# Mus musculus Transmembrane channel-like protein 6 (Tmc6) [Q7TN60]

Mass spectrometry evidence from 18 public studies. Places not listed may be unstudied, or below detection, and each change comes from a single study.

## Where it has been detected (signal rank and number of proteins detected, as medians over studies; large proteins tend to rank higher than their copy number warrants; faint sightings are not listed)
activated CD4+ T cells; rank 2000 of 4800 (1 study)
induced regulatory T cells; rank 2000 of 3800 (1 study)
T-cell blasts; rank 2200 of 4100 (1 study)
naive CD4+ T cells; rank 2400 of 4500 (1 study)
bone marrow neutrophils; rank 2800 of 4100 (2 studies, 2600 to 3000)
Th17 cells; rank 3500 of 6000 (1 study)
embryonic stem cells; rank 4100 of 6600 (2 studies, 3200 to 4900)
CD4+ T cells; rank 4700 of 7500 (2 studies, 4200 to 5100)
testis; rank 5400 of 8600 (1 study)
colon epithelial cells; rank 5300 of 7700 (1 study)
glomeruli; rank 6700 of 9700 (1 study)

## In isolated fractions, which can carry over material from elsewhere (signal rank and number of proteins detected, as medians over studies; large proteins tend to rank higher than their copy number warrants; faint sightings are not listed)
cytotoxic T cells, extracellular vesicles; rank 170 of 1500 (1 study)
T-cell blasts, exosomes; rank 250 of 3100 (1 study)
T-cell blasts, T-cell immunological synaptosomes; rank 390 of 3300 (1 study)
brain endothelial cells, extracellular vesicles; rank 1200 of 4900 (1 study)

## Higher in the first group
primary B cells from mouse lymph nodes; activated vs naive: 2.4-fold (n=3)
B cells purified from lymph nodes of adult C57BL/6 mice; anti-IgM + IL-4 (40 h) vs naive: 1.9-fold (n=3)

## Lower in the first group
primary B cells from mouse lymph nodes; MYCi361 vs untreated, both activated: 2.2-fold (n=3)
spleen of C57BL/6J mice; 4 weeks vs 1 week of age: 1.7-fold (n=10)
in vitro-expanded IL-17-producing γδ T cells from mouse lymph nodes; IL-1β and IL-23 (psoriatic) vs IL-7 alone (homeostatic): 1.9-fold (n=12)

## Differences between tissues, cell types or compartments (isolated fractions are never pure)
Mus musculus T-cell blasts; TIS vs parental cell lysate: 24-fold higher (n=3)
Mus musculus T-cell blasts; exosomes vs parental cell lysate: 67-fold higher (n=3)
Mus musculus T-cell blasts; exosomes vs parental cell lysate: 21-fold higher (n=3)